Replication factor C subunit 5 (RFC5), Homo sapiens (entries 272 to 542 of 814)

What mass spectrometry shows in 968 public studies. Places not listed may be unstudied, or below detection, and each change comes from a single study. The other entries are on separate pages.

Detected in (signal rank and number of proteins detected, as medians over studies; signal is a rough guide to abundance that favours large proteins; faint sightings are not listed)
• SW48 cells  rank 1400 of 3400 (1 study)
• MKL-1 cells (Homo sapiens with Merkel cell polyomavirus)  rank 1500 of 3900 (1 study)
• A549 cells (Homo sapiens with Influenza B virus)  rank 1700 of 5300 (1 study)
• UMRC-2 cells  rank 1100 of 2400 (1 study)
• SCC-25 cells  rank 1300 of 3300 (1 study)
• U937 cells  rank 1700 of 5400 (6 studies, 1100 to 2600)
• colon organoids  rank 2000 of 7500 (1 study)
• SQ20B cells  rank 1300 of 3200 (1 study)
• SCC61 cells  rank 1400 of 3300 (1 study)
• WPMY-1 cells  rank 1300 of 3100 (1 study)
• BE(2)-C cells  rank 1700 of 5400 (2 studies, 1700 to 1800)
• RT-112 cells  rank 1200 of 2600 (1 study)
• iPSC-derived endothelial cells  rank 1900 of 6700 (1 study)
• HK-2 cells  rank 1600 of 4600 (2 studies, 1200 to 2000)
• NB1 cells  rank 2200 of 8300 (2 studies, 1400 to 2900)
• epithelial cells  rank 1300 of 2900 (1 study)
• osteoblasts  rank 2000 of 7100 (1 study)
• OVSAHO cells  rank 1700 of 5000 (1 study)
• neural stem cell spheroids  rank 1200 of 2600 (1 study)
• NB4 cells  rank 1700 of 4900 (2 studies, 1100 to 2300)
• KM12L4a cells  rank 1800 of 5600 (1 study)
• OV81.2 cells  rank 2000 of 7200 (1 study)
• HUVEC-CS cells  rank 1900 of 5900 (1 study)
• Expi293F cells  rank 1400 of 3400 (1 study)
• SK-MEL-147 cells  rank 2200 of 8000 (1 study)
• LGG275 astrocytoma cells  rank 1800 of 5300 (1 study)
• VCaP cells  rank 1900 of 6300 (2 studies, 1300 to 2500)
• MEL202 R625G-DEG cells  rank 2200 of 7900 (1 study)
• glioblastoma stem cells  rank 1300 of 2900 (2 studies, 1100 to 1500)
• CD34+ bone marrow cells  rank 1600 of 4100 (1 study)
• HBEC3-KT cells  rank 1700 of 4600 (1 study)
• HFE cells  rank 1000 of 1700 (1 study)
• RD cells  rank 2200 of 7700 (2 studies, 1900 to 2400)
• NBL-S cells  rank 1500 of 3900 (1 study)
• NCI-H292 cells  rank 1900 of 6000 (1 study)
• RERF-LC-KJ cells  rank 1400 of 3300 (1 study)
• pelvis bone marrow  rank 1800 of 5500 (1 study)
• H4 neuroglioma cells  rank 1500 of 3500 (1 study)
• peripheral blood leukocytes  rank 1600 of 4100 (1 study)
• gastric cancer cell lines  rank 2200 of 7500 (1 study)
• ME-1 cells  rank 1900 of 5800 (1 study)
• SK-MEL-239 cells  rank 1700 of 4700 (1 study)
• GAMG cells  rank 2100 of 7000 (2 studies, 1500 to 2700)
• PSN1 cells  rank 2400 of 8900 (1 study)
• pancreatic neuroendocrine neoplasm  rank 2100 of 7000 (1 study)
• skin tumor  rank 2000 of 6500 (1 study)
• A-498 cells  rank 1800 of 5300 (2 studies, 1700 to 2000)
• MDA-MB-435 cells  rank 1100 of 2000 (1 study)
• SF188 cells  rank 1300 of 2800 (1 study)
• OVCAR-3 cells  rank 2400 of 8700 (2 studies, 1800 to 2900)
• SUM159PT cells  rank 1900 of 5600 (5 studies, 470 to 2000)
• NCI-H2030 cells  rank 1900 of 5600 (2 studies, 1700 to 2100)
• SK-MEL-28 cells  rank 2100 of 7000 (2 studies, 1900 to 2300)
• MNT-1 cells  rank 1900 of 5800 (2 studies, 1800 to 2100)
• SW1710 cells  rank 1300 of 2500 (1 study)
• thymus  rank 1400 of 3100 (1 study)
• HCCLM3 cells  rank 2000 of 5800 (1 study)
• MDA-MB-468 cells  rank 1900 of 5600 (5 studies, 1300 to 1900)
• DLD-1 cells  rank 1600 of 3800 (9 studies, middle half 1400 to 1600)
• MKN cells  rank 1200 of 2200 (1 study)
• Caki-2 cells  rank 1500 of 3300 (1 study)
• ARPE-19 cells  rank 2100 of 6600 (2 studies, 1900 to 2300)
• N/TERT keratinocytes  rank 1800 of 4700 (1 study)
• naive T cells  rank 1900 of 5400 (1 study)
• LPS141 cells  rank 2100 of 6600 (1 study)
• foreskin fibroblasts  rank 2200 of 7200 (1 study)
• iPSC-derived midbrain progenitor cells  rank 2100 of 6700 (1 study)
• SNU-387 cells  rank 2100 of 6300 (2 studies, 1800 to 2400)
• PC-3 cells  rank 2000 of 5800 (10 studies, middle half 1500 to 2200)
• Caco-2 cells (Homo sapiens with Severe acute respiratory syndrome coronavirus 2)  rank 1900 of 5100 (4 studies, 1300 to 2000)
• hTERT RPE-1 cells  rank 2200 of 7100 (3 studies, 1800 to 2600)
• MCF-7 cells  rank 2000 of 5600 (24 studies, middle half 1500 to 2500)
• skin-derived mast cells  rank 1700 of 4100 (1 study)
• RPE1 cells  rank 1800 of 4600 (3 studies, 1600 to 2600)
• iPSC-derived dopaminergic neurons  rank 2500 of 8800 (1 study)
• 2102Ep cells  rank 1500 of 3200 (1 study)
• H1299 cells  rank 2300 of 7300 (3 studies, 1300 to 5000)
• NT2-D1 cells  rank 1800 of 4800 (1 study)
• CD34+ hematopoietic stem/progenitor cells  rank 2200 of 7000 (1 study)
• memory T cells  rank 2000 of 5500 (1 study)
• A549 cells  rank 2100 of 6400 (23 studies, middle half 1500 to 2500)
• peripheral blood leukemia cells  rank 2000 of 5600 (3 studies, 1600 to 2100)
• DKFZ-BT66 cells  rank 2000 of 5700 (1 study)
• ACHN cells  rank 1600 of 3400 (1 study)
• TT cells  rank 2400 of 8100 (1 study)
• HFFF-TERT fibroblasts (Homo sapiens with human cytomegalovirus)  rank 2000 of 5800 (1 study)
• 451Lu cells  rank 1700 of 4000 (1 study)
• cultured breast cell line  rank 2300 of 6900 (1 study)
• naive pluripotent stem cells  rank 1800 of 4300 (1 study)
• VL-17A cells  rank 2100 of 6100 (1 study)
• SW1990 cells  rank 2300 of 7000 (1 study)
• MO3.13 cells  rank 1100 of 1700 (3 studies, 700 to 1200)
• ECRF24 cells  rank 1600 of 3300 (1 study)
• low-density neutrophils  rank 1600 of 3200 (1 study)
• Caco-2 cells  rank 2000 of 5200 (5 studies, 1600 to 3200)
• ERα-CALUX cells  rank 1900 of 4700 (1 study)
• double-positive cells  rank 2100 of 5800 (1 study)
• Mast97 cells  rank 2600 of 8700 (1 study)
• Caki-1 cells  rank 1600 of 3400 (1 study)
• MAST109 cells  rank 2600 of 8700 (1 study)
• Ishikawa cells  rank 2000 of 5400 (2 studies, 2000 to 2100)
• OCI-AML3 cells  rank 1800 of 4300 (3 studies, 1800 to 2000)
• Huh7 cells (Homo sapiens with Severe acute respiratory syndrome coronavirus 2)  rank 2200 of 5900 (2 studies, 1400 to 2900)
• HFFF-TERT fibroblasts (Homo sapiens with Vaccinia virus)  rank 2300 of 6900 (2 studies, 1900 to 2800)
• ACH-3P cells  rank 1400 of 2600 (1 study)
• AML blasts  rank 2000 of 5000 (1 study)
• BT-20 cells  rank 2200 of 6000 (2 studies, 1800 to 2500)
• SK-N-SH cells (Homo sapiens with Japanese encephalitis virus)  rank 1600 of 3200 (1 study)
• cerebral organoids  rank 2200 of 6100 (6 studies, 960 to 2700)
• induced neurons  rank 2400 of 7000 (4 studies, 1900 to 3500)
• Panc-1 cells  rank 2300 of 6600 (5 studies, 1800 to 2800)
• skull bone marrow  rank 1900 of 4300 (1 study)
• HepAD38 cells  rank 1900 of 4400 (1 study)
• A549 cells (Homo sapiens with Severe acute respiratory syndrome coronavirus 2)  rank 1800 of 4100 (4 studies, 1100 to 2300)
• AC16 cells (Homo sapiens with Severe acute respiratory syndrome coronavirus 2)  rank 1900 of 4400 (1 study)
• trophoblast stem cells  rank 2100 of 5200 (2 studies, 1800 to 2400)
• SCC13 cells  rank 1900 of 4400 (1 study)
• iPSC-derived astrocytes (Homo sapiens with JC polyomavirus)  rank 2500 of 7600 (1 study)
• iPSC-derived myoblasts  rank 2200 of 5700 (1 study)
• HFFF-TERT fibroblasts  rank 2400 of 6900 (2 studies, 1900 to 2900)
• WM-266-4 cells  rank 1400 of 2500 (1 study)
• pelvis  rank 2100 of 5400 (1 study)
• chronic lymphocytic leukemia cells  rank 1800 of 3800 (3 studies, 1100 to 2100)
• cancer cell lines  rank 2400 of 6900 (2 studies, 1900 to 3000)
• SK-N-SH cells (Homo sapiens with West Nile virus)  rank 1700 of 3200 (1 study)
• HFF-1 cells (Homo sapiens with Human betaherpesvirus 5)  rank 2100 of 5100 (1 study)
• RD cells (Homo sapiens with Enterovirus A71)  rank 1500 of 2600 (1 study)
• KCNR cells  rank 2700 of 8700 (1 study)
• LS1034 cells  rank 2600 of 7900 (1 study)
• melanoma  rank 2500 of 7400 (2 studies, 1500 to 3600)
• HGEK-16 gingival keratinocytes (Homo sapiens with Aggregatibacter actinomycetemcomitans)  rank 1700 of 3300 (1 study)
• MRC-5 cells  rank 1800 of 3500 (1 study)
• patient-derived glioblastoma cells  rank 1900 of 4100 (1 study)
• dermal microvascular endothelial cells  rank 2400 of 6700 (2 studies, 1800 to 3100)
• BJ-5ta cells  rank 2400 of 6400 (1 study)
• OE19 cells  rank 1700 of 3200 (1 study)
• patient-derived tumoroids  rank 2500 of 6600 (1 study)
• JJN-3 cells  rank 2800 of 8400 (1 study)
• SK-N-SH cells  rank 1700 of 3300 (1 study)
• induced regulatory T cells  rank 1800 of 3500 (1 study)
• cortical plate  rank 1500 of 2600 (1 study)
• podocytes  rank 1600 of 2700 (2 studies, 1500 to 1600)
• NUGC cells  rank 1400 of 2200 (1 study)
• MEG-01 cells  rank 2600 of 7300 (2 studies, 1500 to 3700)
• LN-18 cells  rank 1400 of 2300 (1 study)
• N/TERT-1 keratinocytes  rank 2500 of 6900 (1 study)
• iPSC-derived neural cells  rank 2800 of 8300 (1 study)
• DKFZ-BT40 cells  rank 2300 of 5600 (1 study)
• triple-negative breast cancer cells  rank 1500 of 2300 (1 study)
• VM-Cub-1 cells  rank 1500 of 2400 (1 study)
• HUVEC  rank 2500 of 6500 (5 studies, 1700 to 3300)
• HSMM-C3 cells  rank 2000 of 4100 (1 study)
• colorectal cancer organoids  rank 2500 of 6300 (2 studies, 2300 to 2600)
• brain microvascular endothelial cells  rank 2200 of 5100 (4 studies, 1900 to 2800)
• iPSC-derived podocytes  rank 1800 of 3400 (1 study)
• fibroblasts (Homo sapiens with human cytomegalovirus)  rank 2500 of 6600 (1 study)
• IMR-32 cells  rank 1800 of 3200 (1 study)
• HLE-B3 cells  rank 2100 of 4600 (1 study)
• pluripotent stem cell-derived neurons  rank 2000 of 4100 (1 study)
• breast tumor  rank 2200 of 4700 (4 studies, 1800 to 3500)
• fibroblasts  rank 2600 of 7000 (4 studies, 1300 to 3300)
• brain endothelial cells  rank 2900 of 8500 (1 study)
• Capan-2 cells  rank 2200 of 4900 (1 study)
• RH36 cells  rank 2100 of 4300 (1 study)
• regulatory T cells  rank 1800 of 3100 (1 study)
• cholangiocytes  rank 2800 of 7500 (1 study)
• C1R cells  rank 1500 of 2200 (1 study)
• MD55A3 cells  rank 2800 of 7700 (1 study)
• enteroids  rank 2600 of 6300 (1 study)
• LN-229 cells  rank 1700 of 2900 (1 study)
• neurons  rank 2400 of 5800 (1 study)
• Huh7 xenograft tumor (Homo sapiens with Mus musculus)  rank 2200 of 4400 (1 study)
• vertebra  rank 2500 of 5700 (1 study)
• OCI cells  rank 1700 of 2900 (1 study)
• NCI-H929 cells  rank 3000 of 8500 (1 study)
• HBLAK cells  rank 1600 of 2400 (1 study)
• HFF-1 cells  rank 2400 of 5400 (3 studies, 2300 to 3600)
• skull  rank 2100 of 4200 (2 studies, 1700 to 2600)
• iPSC-derived neurons  rank 2700 of 6900 (5 studies, 2100 to 3700)
• HPDE cells  rank 1700 of 2500 (1 study)
• HK-2 cells (Homo sapiens with Severe acute respiratory syndrome coronavirus 2)  rank 2200 of 4300 (1 study)
• aortic endothelial cells  rank 3100 of 8600 (1 study)
• HGEK-16 gingival keratinocytes  rank 1800 of 3100 (1 study)
• ABC-1 cells  rank 1900 of 3300 (1 study)
• head and neck squamous cell carcinoma tumor  rank 3200 of 9200 (1 study)
• adrenal gland  rank 2800 of 6900 (2 studies, 1900 to 3700)
• AGS cells  rank 2500 of 5300 (3 studies, 2200 to 3000)
• urothelial tumoroids  rank 2100 of 3800 (1 study)
• umbilical vein endothelial cells  rank 2500 of 5600 (4 studies, 1400 to 2600)
• SW480 and SW620 cells  rank 2000 of 3700 (1 study)
• limbal epithelial stem cells  rank 2200 of 4100 (1 study)
• tonsil  rank 2400 of 5000 (1 study)
• neutrophils  rank 2400 of 5000 (1 study)
• HGEK-16 gingival keratinocytes (Homo sapiens with Aggregatibacter aphrophilus)  rank 2000 of 3300 (1 study)
• HGEK-16 gingival keratinocytes (Homo sapiens with Aggregatibacter aphrophilus with Aggregatibacter actinomycetemcomitans)  rank 2000 of 3300 (1 study)
• KMS-34 cells  rank 2400 of 4700 (1 study)
• mesangial cells  rank 2900 of 6800 (1 study)
• colorectal tumor  rank 3100 of 8000 (2 studies, 2500 to 3700)
• EBC-1 cells  rank 2900 of 7100 (1 study)
• ovarian tumor  rank 3000 of 7300 (3 studies, 2600 to 3400)
• transplanted colon organoids  rank 2400 of 4700 (1 study)
• SiHa cells (Homo sapiens with Human papillomavirus type 16)  rank 2200 of 3900 (1 study)
• NCI-H1650 cells  rank 2000 of 3300 (1 study)
• OMM2.5 cells  rank 2000 of 3400 (1 study)
• HFFF-TERT fibroblasts (Homo sapiens with Human betaherpesvirus 5)  rank 2900 of 7000 (2 studies, 2700 to 3100)
• jejunal enteroids  rank 2900 of 6700 (1 study)
• RPTEC/TERT1 cells  rank 2200 of 4000 (1 study)
• AML cells  rank 2700 of 5800 (4 studies, 1300 to 3000)
• conventional CD4+ T cells  rank 1900 of 3000 (1 study)
• AMO-1 cells  rank 2600 of 5300 (1 study)
• lung adenocarcinoma cells  rank 3000 of 7100 (2 studies, 2400 to 3700)
• iPSC-derived microglia  rank 2900 of 6700 (2 studies, 2400 to 3500)
• MDA-MB-415 cells  rank 2300 of 4000 (1 study)
• urothelial tumor cells  rank 2200 of 3700 (1 study)
• 143B cells  rank 2400 of 4500 (1 study)
• CuFi-5 cells  rank 2200 of 3700 (1 study)
• hepatic progenitor cells  rank 2100 of 3400 (1 study)
• 92-1 cells  rank 2000 of 2900 (1 study)
• testis  rank 2800 of 5700 (1 study)
• IMR-90 cells  rank 3200 of 7500 (1 study)
• breast  rank 3000 of 6600 (2 studies, 2700 to 3300)
• MUTZ-3 cells  rank 2400 of 4200 (1 study)
• HFFF2 cells  rank 3100 of 6700 (1 study)
• kidney tubular epithelial cells  rank 3700 of 9200 (1 study)
• low-grade serous ovarian carcinoma cell lines  rank 2800 of 5500 (1 study)
• prostate cancer organoids  rank 3200 of 7100 (1 study)
• liver sinusoidal endothelial cells  rank 3200 of 6800 (1 study)
• cancer-associated fibroblasts  rank 3200 of 6700 (2 studies, 3000 to 3300)
• brain  rank 3100 of 6300 (1 study)
• cortical organoids  rank 2700 of 4800 (3 studies, 1500 to 3000)
• HMEC-1 cells  rank 2200 of 3300 (1 study)
• blood neutrophils  rank 2700 of 4800 (2 studies, 2400 to 3000)
• bone marrow plasma cells  rank 3000 of 5900 (1 study)
• kidney  rank 3100 of 6400 (1 study)
• skin fibroblasts  rank 2600 of 4400 (3 studies, 2200 to 3800)
• dermal fibroblasts  rank 3200 of 6400 (3 studies, 1700 to 4000)
• rectal cancer  rank 2500 of 4000 (1 study)
• cardiac microtissue  rank 2300 of 3300 (1 study)
• kidney endothelial cells  rank 3700 of 8500 (1 study)
• pericytes  rank 3200 of 6500 (1 study)
• THP-1 macrophages  rank 3000 of 5500 (4 studies, 2900 to 4700)
• fibroblasts (Homo sapiens with Murine respirovirus)  rank 3400 of 7300 (1 study)
• intestinal epithelial cell monolayers  rank 3000 of 5500 (1 study)
• RCC4 cells  rank 3300 of 6300 (1 study)
• pericytes (Homo sapiens with Human immunodeficiency virus 1 with Severe acute respiratory syndrome coronavirus 2)  rank 3300 of 6500 (1 study)
• lung endothelial cells  rank 3800 of 8500 (1 study)
• skin  rank 2900 of 5000 (2 studies, 2600 to 3200)
• brain organoids (Homo sapiens with Oropouche virus)  rank 3000 of 5200 (1 study)
• tumor  rank 3300 of 6200 (1 study)
• exocrine pancreas  rank 3400 of 6700 (1 study)
• OV231 cells  rank 3600 of 7200 (1 study)
• endothelial colony forming cells  rank 3900 of 8300 (1 study)
• pericytes (Homo sapiens with Severe acute respiratory syndrome coronavirus 2)  rank 3400 of 6500 (1 study)
• keratinocytes  rank 2800 of 4200 (3 studies, 1300 to 3400)
• peripheral blood mononuclear cells  rank 3300 of 6100 (4 studies, 1200 to 4100)
• intracellular in epithelial cells (Pseudomonas aeruginosa with Homo sapiens)  rank 2800 of 4200 (1 study)
• iPSC-derived macrophages  rank 4100 of 9100 (1 study)
• cardiac organoids  rank 3500 of 6600 (1 study)
• mammary xenograft tumor (Homo sapiens with Mus musculus)  rank 3900 of 8100 (1 study)
• colon  rank 3300 of 5600 (2 studies, 1900 to 4700)
• iPSC-derived astrocytes  rank 3600 of 6800 (4 studies, 2300 to 4300)
• PEO1 cells  rank 3400 of 6300 (1 study)
• liver metastasis  rank 3700 of 7000 (1 study)
• hepatocytes  rank 3200 of 5200 (1 study)
• liver endothelial cells  rank 4000 of 8400 (1 study)
• aortic smooth muscle cells  rank 3200 of 5300 (1 study)
• kidney organoids  rank 2900 of 4200 (1 study)
• cardiac endothelial cells  rank 4000 of 8400 (1 study)
• induced hepatocytes  rank 3400 of 5900 (1 study)
• colon goblet cells  rank 3700 of 6800 (1 study)
• SK-N-SH cells (Homo sapiens with Severe acute respiratory syndrome coronavirus 2)  rank 3100 of 4600 (1 study)